## Drosophila melanogaster PGRP-SA (Peptidoglycan-recognition protein SA)

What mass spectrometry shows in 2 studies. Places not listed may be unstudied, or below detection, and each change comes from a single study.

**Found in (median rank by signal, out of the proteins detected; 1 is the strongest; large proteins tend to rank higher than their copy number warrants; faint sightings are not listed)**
  prepupa | #4500 of 6900 (1 study)

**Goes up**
  heterozygous atg2 mutation vs mtDNA mutator alone — whole third instar Drosophila melanogaster larvae — 1.8× (n=4)
  heterozygous dilp1 mutation vs mtDNA mutator alone — whole third instar Drosophila melanogaster larvae — 1.7× (n=4)

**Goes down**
  POLγ exonuclease-deficient mtDNA mutator vs tamas wild-type control — fat body of third instar Drosophila melanogaster larvae — 2.3× (n=4)